G protein-coupled receptor class C group 5 member B (GPRC5B) in Bos taurus

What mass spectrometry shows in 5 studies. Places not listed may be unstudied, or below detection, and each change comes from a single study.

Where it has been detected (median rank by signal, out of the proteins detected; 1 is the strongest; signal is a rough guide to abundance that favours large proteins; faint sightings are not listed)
  milk: no. 170 of 400 (1 study)
  yogurt (microbial community with Bos taurus): no. 230 of 580 (1 study)
  milk somatic cells: no. 380 of 1500 (1 study)
  cottage cheese (microbial community with Bos taurus): no. 310 of 700 (1 study)
  sour cream (microbial community with Bos taurus): no. 270 of 400 (1 study)
  Brie cheese (microbial community with Bos taurus): no. 940 of 1400 (1 study)

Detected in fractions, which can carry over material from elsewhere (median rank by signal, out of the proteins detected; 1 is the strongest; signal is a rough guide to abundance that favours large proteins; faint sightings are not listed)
  milk, extracellular vesicles: no. 56 of 500 (2 studies, 35 to 78)
  infant formula, extracellular vesicles: no. 77 of 480 (1 study)

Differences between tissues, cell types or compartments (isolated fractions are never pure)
  insoluble fraction of lens cortex fiber cells from bovine lenses; outer cortex region 1 vs outer cortex region 2: 7.3-fold lower (n=4)